## Gcat 2-amino-3-ketobutyrate coenzyme A ligase, mitochondrial in Drosophila melanogaster

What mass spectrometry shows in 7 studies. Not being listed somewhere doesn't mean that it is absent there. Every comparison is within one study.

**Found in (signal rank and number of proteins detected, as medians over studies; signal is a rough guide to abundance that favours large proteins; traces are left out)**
head [rank 1200 of 5300 (3 studies, 520 to 1700)]
prepupa [rank 1800 of 6900 (1 study)]
larva [rank 2100 of 5100 (2 studies, 1600 to 2700)]

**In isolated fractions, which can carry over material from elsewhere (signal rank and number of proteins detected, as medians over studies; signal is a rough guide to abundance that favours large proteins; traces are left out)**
brain, mitochondria [rank 580 of 2000 (1 study)]

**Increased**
salm knockdown vs wild type — indirect flight muscles of adult Drosophila melanogaster — 1.7× (n=2)
heterozygous atg2 mutation vs mtDNA mutator alone — whole third instar Drosophila melanogaster larvae — 1.7× (n=4)
heterozygous dilp1 mutation vs mtDNA mutator alone — whole third instar Drosophila melanogaster larvae — 1.8× (n=4)